**GBE1 (1,4-alpha-glucan-branching enzyme), Felis catus [Q6T308]**

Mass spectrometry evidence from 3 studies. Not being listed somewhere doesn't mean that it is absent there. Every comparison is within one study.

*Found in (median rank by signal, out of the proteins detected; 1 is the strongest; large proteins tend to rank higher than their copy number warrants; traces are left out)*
- renal medulla | #300 of 2400 (1 study)
- renal cortex | #410 of 2600 (1 study)
- adipose tissue | #160 of 350 (1 study)
- oocytes | #520 of 3200 (1 study)